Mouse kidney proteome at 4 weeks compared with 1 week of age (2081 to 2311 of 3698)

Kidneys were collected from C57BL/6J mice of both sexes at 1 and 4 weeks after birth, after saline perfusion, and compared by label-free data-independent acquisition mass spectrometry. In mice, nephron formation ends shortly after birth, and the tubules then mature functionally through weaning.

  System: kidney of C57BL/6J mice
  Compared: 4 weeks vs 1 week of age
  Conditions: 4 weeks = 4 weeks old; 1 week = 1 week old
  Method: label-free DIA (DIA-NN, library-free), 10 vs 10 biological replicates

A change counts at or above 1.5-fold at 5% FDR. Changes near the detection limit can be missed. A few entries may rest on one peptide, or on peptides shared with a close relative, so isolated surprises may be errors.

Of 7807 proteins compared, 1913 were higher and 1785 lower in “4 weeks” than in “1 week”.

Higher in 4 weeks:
gene_name	name	factor	replicates_agreeing
Misp3	MISP family member 3	2.1×	10/10
Clic5	Chloride intracellular channel protein 5	2.1×	10/10
Aqp3	Aquaporin-3	2.1×	10/10
Crim1	Cysteine-rich motor neuron 1 protein	2.1×	7/7
Tns2	Tensin-2	2.1×	10/10
Dbi	Acyl-CoA-binding protein	2.1×	10/10
Susd2	Sushi domain-containing protein 2	2.1×	10/10
S100g	Protein S100-G	2.1×	10/10
Lmod3	Leiomodin-3	2.1×	10/10
Sptbn2	Spectrin beta chain	2.1×	10/10
Tmem205	Transmembrane protein 205	2.1×	10/10
Krt76	Keratin, type II cytoskeletal 2 oral	2.1×	5/5
Asl	Argininosuccinate lyase	2.1×	10/10
Ptgr2	Prostaglandin reductase 2	2.1×	10/10
Timm17a	Mitochondrial import inner membrane translocase subunit Tim17-A	2.1×	10/10
Tmem51	Transmembrane protein 51	2.1×	8/8
Slc25a36	Solute carrier family 25 member 36	2.1×	10/10
Cpt2	Carnitine O-palmitoyltransferase 2, mitochondrial	2.1×	10/10
Gabarapl1	Gamma-aminobutyric acid receptor-associated protein-like 1	2.1×	10/10
Cd200	OX-2 membrane glycoprotein	2.1×	10/10
Rbpms2	RNA-binding protein with multiple splicing 2	2.1×	10/10
Cuzd1	CUB and zona pellucida-like domain-containing protein 1	2.1×	10/10
Nat2	Arylamine N-acetyltransferase 2	2.1×	10/10
Hint3	Adenosine 5'-monophosphoramidase HINT3	2.1×	10/10
Cobll1	Cordon-bleu protein-like 1	2.1×	10/10
Cebpzos	Protein CEBPZOS	2.1×	10/10
Hdhd3	Haloacid dehalogenase-like hydrolase domain-containing protein 3	2.1×	10/10
Ces1e	Carboxylesterase 1E	2.1×	10/10
Eno1	Alpha-enolase	2.1×	10/10
Pnpo	Pyridoxine-5'-phosphate oxidase	2.1×	10/10
Selenoo	Protein adenylyltransferase SelO, mitochondrial	2.1×	10/10
Fmc1	Protein FMC1 homolog	2.1×	7/8
Triap1	TP53-regulated inhibitor of apoptosis 1	2.1×	9/10
Glrx5	Glutaredoxin-related protein 5, mitochondrial	2.1×	10/10
Mtif3	Translation initiation factor IF-3, mitochondrial	2.1×	10/10
Aldh3b1	Aldehyde dehydrogenase family 3 member B1	2.1×	10/10
Timm13	Mitochondrial import inner membrane translocase subunit Tim13	2.1×	10/10
Mfn2	Mitofusin-2	2.1×	10/10
Secisbp2l	Selenocysteine insertion sequence-binding protein 2-like	2.1×	4/4
Nnt	NAD(P) transhydrogenase, mitochondrial	2.1×	10/10
Pde1a	Dual specificity calcium/calmodulin-dependent 3',5'-cyclic nucleotide phosphodiesterase 1A	2.1×	10/10
Slco1a1	Solute carrier organic anion transporter family member 1A1	2.1×	10/10
Pde8a	High affinity cAMP-specific and IBMX-insensitive 3',5'-cyclic phosphodiesterase 8A	2.1×	10/10
Ptpmt1	Phosphatidylglycerophosphatase and protein-tyrosine phosphatase 1	2.1×	10/10
Tmem19	Transmembrane protein 19	2.1×	10/10
Slc25a44	Solute carrier family 25 member 44	2.1×	9/9
Atp6v0d1	V-type proton ATPase subunit d 1	2.1×	10/10
Slc37a4	Solute carrier family 37 (glucose-6-phosphate transporter), member 4	2.1×	10/10
Lactb	Serine beta-lactamase-like protein LACTB, mitochondrial	2.1×	10/10
Orc5	Origin recognition complex subunit 5	2.1×	8/8
Tmem30a	Cell cycle control protein 50A	2.1×	10/10
Coq6	Ubiquinone biosynthesis monooxygenase COQ6, mitochondrial	2.1×	10/10
Gtpbp3	5-taurinomethyluridine-[tRNA] synthase subunit GTPB3, mitochondrial	2.1×	10/10
Scly	Selenocysteine lyase	2.1×	10/10
Csrp2	Cysteine and glycine-rich protein 2	2.1×	10/10
Nlrx1	NLR family member X1	2.1×	10/10
Pet100	Protein PET100 homolog, mitochondrial	2.1×	9/9
Rhot2	Mitochondrial Rho GTPase 2	2.1×	10/10
Nadsyn1	Glutamine-dependent NAD(+) synthetase	2.1×	10/10
Cutc	Copper homeostasis protein cutC homolog	2.1×	10/10
Akr1b1	Aldo-keto reductase family 1 member B1	2.1×	10/10
Scrn3	Secernin-3	2.1×	10/10
Rbks	Ribokinase	2.1×	10/10
Eci2	Enoyl-CoA delta isomerase 2	2.1×	10/10
Tmem243	Transmembrane protein 243, mitochondrial	2.1×	7/7
Mrpl55	Large ribosomal subunit protein mL55	2.1×	10/10
Tpk1	Thiamine pyrophosphokinase 1	2.1×	10/10
Mif	Macrophage migration inhibitory factor	2.1×	10/10
Cdkn2c	Cyclin-dependent kinase 4 inhibitor C	2.1×	10/10
Gamt	Guanidinoacetate N-methyltransferase	2.1×	10/10
Gstm7	Glutathione S-transferase Mu 7	2.1×	10/10
Lonp2	Lon protease homolog 2, peroxisomal	2.1×	10/10
Mpg	DNA-3-methyladenine glycosylase	2.1×	4/4
Pcbd1	Pterin-4-alpha-carbinolamine dehydratase	2.1×	10/10
Psca	Prostate stem cell antigen	2.1×	7/7
Ace2	Angiotensin-converting enzyme 2	2.1×	10/10
Frmd5	FERM domain-containing protein 5	2.1×	10/10
Ganc	Neutral alpha-glucosidase C	2.1×	10/10
Anks4b	Ankyrin repeat and SAM domain-containing protein 4B	2.1×	10/10
Hsdl2	Hydroxysteroid dehydrogenase-like protein 2	2.1×	10/10
Gas2	Growth arrest-specific protein 2	2.1×	10/10
Ttc38	Tetratricopeptide repeat protein 38	2×	10/10
Phyhipl	Phytanoyl-CoA hydroxylase-interacting protein-like	2×	10/10
Fkbp2	Peptidyl-prolyl cis-trans isomerase FKBP2	2×	10/10
Tspan8	Tetraspanin-8	2×	10/10
Ndufaf2	NADH dehydrogenase [ubiquinone] 1 alpha subcomplex assembly factor 2	2×	10/10
Mtres1	Mitochondrial transcription rescue factor 1	2×	10/10
Cacnb4	Voltage-dependent L-type calcium channel subunit beta-4	2×	6/6
Dars2	Aspartate--tRNA ligase, mitochondrial	2×	10/10
Qdpr	Dihydropteridine reductase	2×	10/10
Chil3	Chitinase-like protein 3	2×	10/10
Trap1	Heat shock protein 75 kDa, mitochondrial	2×	10/10
Fads2	Acyl-CoA 6-desaturase	2×	10/10
Mrrf	Ribosome-recycling factor, mitochondrial	2×	10/10
Aif1	Allograft inflammatory factor 1	2×	2/2
Cox15	Heme A synthase COX15	2×	10/10
Or12e10	Olfactory receptor	2×	10/10
Ca12	Carbonic anhydrase 12	2×	10/10
Anxa9	Annexin A9	2×	10/10
Vdac2	Non-selective voltage-gated ion channel VDAC2	2×	10/10
Mrpl42	Large ribosomal subunit protein mL42	2×	8/8
Dock8	Dedicator of cytokinesis protein 8	2×	10/10
Fis1	Mitochondrial fission 1 protein	2×	10/10
Clpp	ATP-dependent Clp protease proteolytic subunit, mitochondrial	2×	10/10
Plekha7	Pleckstrin homology domain-containing family A member 7	2×	10/10
Cntnap5a	Contactin-associated protein like 5-1	2×	8/8
Clcn3	H(+)/Cl(-) exchange transporter 3	2×	10/10
Afg3l2	Mitochondrial inner membrane m-AAA protease component AFG3L2	2×	10/10
Plekha6	Pleckstrin homology domain-containing family A member 6	2×	10/10
Mindy1	Ubiquitin carboxyl-terminal hydrolase MINDY-1	2×	10/10
Cx3cl1	Fractalkine	2×	9/9
Sp110	Sp110 nuclear body protein	2×	9/9
Bckdk	Branched-chain alpha-ketoacid dehydrogenase kinase	2×	10/10
Tagln3	Transgelin-3	2×	5/5
Pafah2	Platelet-activating factor acetylhydrolase 2, cytoplasmic	2×	10/10

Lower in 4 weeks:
gene	name	factor	replicates_agreeing
Polr2g	DNA-directed RNA polymerase II subunit RPB7	1.8×	10/10
Adi1	Acireductone dioxygenase	1.8×	10/10
Rsbn1	Lysine-specific demethylase 9	1.8×	3/3
Pspc1	Paraspeckle component 1	1.8×	10/10
Emg1	Ribosomal RNA small subunit methyltransferase NEP1	1.8×	6/6
Spast	Spastin	1.8×	10/10
Sfpq	Splicing factor, proline- and glutamine-rich	1.8×	10/10
Psmg3	Proteasome assembly chaperone 3	1.8×	4/4
Kat7	Histone acetyltransferase KAT7	1.8×	10/10
Nfix	Nuclear factor 1 X-type	1.8×	10/10
Naa40	N-alpha-acetyltransferase 40	1.8×	10/10
Uxt	Protein UXT	1.8×	5/6
Med1	Mediator of RNA polymerase II transcription subunit 1	1.8×	8/9
Ppih	Peptidyl-prolyl cis-trans isomerase H	1.8×	10/10
Apoa2	Apolipoprotein A-II	1.8×	10/10
Thoc3	THO complex subunit 3	1.8×	10/10
Stab1	Stabilin-1	1.8×	8/8
Stk26	Serine/threonine-protein kinase 26	1.8×	7/7
Ythdf2	YTH domain-containing family protein 2	1.8×	7/8
Rnf20	E3 ubiquitin-protein ligase BRE1A	1.8×	10/10
Myadm	Myeloid-associated differentiation marker	1.8×	10/10
Ppig	Peptidyl-prolyl cis-trans isomerase G	1.8×	10/10
Rbm25	RNA-binding protein 25	1.8×	10/10
Nmt2	Glycylpeptide N-tetradecanoyltransferase 2	1.8×	10/10
Cdk7	Cyclin-dependent kinase 7	1.8×	6/6
Swi5	DNA repair protein SWI5 homolog	1.8×	4/4
H2bc18	Histone H2B type 2-B	1.8×	10/10
Pdgfra	Platelet-derived growth factor receptor alpha	1.8×	5/5
Sumo2	Small ubiquitin-related modifier 2	1.8×	10/10
Fam3c	Protein FAM3C	1.8×	10/10
Rhob	Rho-related GTP-binding protein RhoB	1.8×	10/10
Rbm10	RNA-binding protein 10	1.8×	10/10
Brat1	Integrator complex assembly factor BRAT1	1.8×	10/10
Plin3	Perilipin-3	1.8×	10/10
Pja1	E3 ubiquitin-protein ligase Praja-1	1.8×	5/5
Pabpn1	Polyadenylate-binding protein 2	1.8×	10/10
Smarca5	SWI/SNF-related matrix-associated actin-dependent regulator of chromatin subfamily A member 5	1.8×	10/10
Recql	ATP-dependent DNA helicase Q1	1.8×	4/5
Hip1	Huntingtin-interacting protein 1	1.8×	10/10
Epb41l2	Band 4.1-like protein 2	1.8×	10/10
Tmem43	Transmembrane protein 43	1.8×	10/10
Fabp5	Fatty acid-binding protein 5	1.8×	10/10
Fyn	Tyrosine-protein kinase Fyn	1.8×	2/2
Xpo4	Exportin-4	1.8×	10/10
Bub3	Mitotic checkpoint protein BUB3	1.8×	10/10
Ntan1	Protein N-terminal asparagine amidohydrolase	1.8×	8/8
Cdc40	Pre-mRNA-processing factor 17	1.8×	10/10
Med24	Mediator of RNA polymerase II transcription subunit 24	1.8×	7/7
Jmjd8	JmjC domain-containing protein 8	1.8×	10/10
Tmem232	Transmembrane protein 232	1.8×	10/10
Znf638	Zinc finger protein 638	1.8×	10/10
Tle5	TLE family member 5	1.8×	8/8
Sf3b3	Splicing factor 3B subunit 3	1.8×	10/10
Rcn2	Reticulocalbin-2	1.8×	10/10
Cep250	Centrosome-associated protein CEP250	1.8×	9/9
Rcl1	RNA 3'-terminal phosphate cyclase-like protein	1.8×	7/7
Wtap	Pre-mRNA-splicing regulator WTAP	1.8×	10/10
Eef1akmt2	EEF1A lysine methyltransferase 2	1.8×	6/6
Gpatch8	G patch domain-containing protein 8	1.8×	6/6
Ints2	Integrator complex subunit 2	1.8×	10/10
Pax2	Paired box protein Pax-2	1.8×	9/9
Samd4b	Protein Smaug homolog 2	1.8×	10/10
IntS13	Integrator complex subunit 13	1.8×	10/10
Tnip1	TNFAIP3-interacting protein 1	1.8×	5/5
Ell	RNA polymerase II elongation factor ELL	1.8×	2/2
Ubxn7	UBX domain-containing protein 7	1.8×	10/10
Polr2h	DNA-directed RNA polymerases I, II, and III subunit RPABC3	1.8×	10/10
Atxn7l3b	Ataxin-7-like protein 3B	1.8×	10/10
Dhx9	ATP-dependent RNA helicase A	1.8×	10/10
Tpst2	Protein-tyrosine sulfotransferase 2	1.8×	3/3
Eef2kmt	Protein-lysine N-methyltransferase EEF2KMT	1.8×	2/2
Rbm4	RNA-binding protein 4	1.8×	10/10
Rbm5	RNA-binding protein 5	1.8×	10/10
Rad21	Double-strand-break repair protein rad21 homolog	1.8×	10/10
Ergic1	Endoplasmic reticulum-Golgi intermediate compartment protein 1	1.8×	10/10
Fntb	Protein farnesyltransferase subunit beta	1.8×	7/7
Ruvbl2	RuvB-like 2	1.8×	10/10
Hnrnpc	Heterogeneous nuclear ribonucleoproteins C1/C2	1.8×	10/10
Ampd1	AMP deaminase 1	1.8×	5/5
Polr2c	DNA-directed RNA polymerase II subunit RPB3	1.8×	10/10
Pdia6	Protein disulfide-isomerase A6	1.8×	10/10
Snrnp70	U1 small nuclear ribonucleoprotein 70 kDa	1.8×	10/10
Virma	Protein virilizer homolog	1.8×	10/10
Zc3h11a	Zinc finger CCCH domain-containing protein 11A	1.8×	10/10
Fbl	rRNA 2'-O-methyltransferase fibrillarin	1.8×	10/10
Snx18	Sorting nexin-18	1.8×	10/10
Znf326	DBIRD complex subunit ZNF326	1.8×	10/10
Smarcc2	SWI/SNF complex subunit SMARCC2	1.8×	10/10
Pnn	Pinin	1.8×	10/10
Fv1	Friend virus susceptibility protein 1	1.8×	6/6
Vrk1	Serine/threonine-protein kinase VRK1	1.8×	10/10
Rpp25l	Ribonuclease P protein subunit p25-like protein	1.8×	10/10
Akap8	A-kinase anchor protein 8	1.8×	10/10
Xab2	Pre-mRNA-splicing factor SYF1	1.8×	10/10
Sap18	Histone deacetylase complex subunit SAP18	1.8×	10/10
Rcsd1	CapZ-interacting protein	1.8×	9/10
Tbc1d2b	TBC1 domain family member 2B	1.8×	10/10
Msto1	Protein misato homolog 1	1.8×	10/10
Fkbp11	Peptidyl-prolyl cis-trans isomerase FKBP11	1.8×	10/10
Nudt21	Cleavage and polyadenylation specificity factor subunit 5	1.8×	10/10
Nol4l	Nucleolar protein 4-like	1.8×	2/2
Ccdc18	Coiled-coil domain-containing protein 18	1.8×	4/4
Cstf3	Cleavage stimulation factor subunit 3	1.8×	10/10
Sub1	Activated RNA polymerase II transcriptional coactivator p15	1.8×	10/10
Mfsd10	Major facilitator superfamily domain-containing protein 10	1.8×	10/10
Nsmce1	Non-structural maintenance of chromosomes element 1 homolog	1.8×	7/7
Med11	Mediator of RNA polymerase II transcription subunit 11	1.8×	7/7
Wdr12	Ribosome biogenesis protein WDR12	1.8×	10/10
Hnrnpk	Heterogeneous nuclear ribonucleoprotein K	1.8×	10/10
Tubgcp2	Gamma-tubulin complex component 2	1.8×	10/10
Pcnp	PEST proteolytic signal-containing nuclear protein	1.8×	10/10
Nexn	Nexilin	1.8×	10/10
Adgre5	Adhesion G protein-coupled receptor E5	1.8×	8/10
Arid1b	AT-rich interactive domain-containing protein 1B	1.8×	9/9
Nfyc	Nuclear transcription factor Y subunit gamma	1.8×	9/10
Elp3	Elongator complex protein 3	1.8×	10/10